Title: TRASH domain-containing protein (OsJ_23584) in Oryza sativa

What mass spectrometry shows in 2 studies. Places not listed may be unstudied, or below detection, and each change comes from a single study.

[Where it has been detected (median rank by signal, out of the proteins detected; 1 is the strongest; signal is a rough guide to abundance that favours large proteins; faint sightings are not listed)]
seed — rank 460 of 6000 (1 study)

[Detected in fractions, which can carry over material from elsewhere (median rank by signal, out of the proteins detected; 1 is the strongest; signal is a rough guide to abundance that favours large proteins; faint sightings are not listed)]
mature grain, starch granules — rank 330 of 1200 (1 study)

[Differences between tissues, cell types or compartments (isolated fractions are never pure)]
seed vs leaf, in Oryza sativa: 3.2x higher (n=3)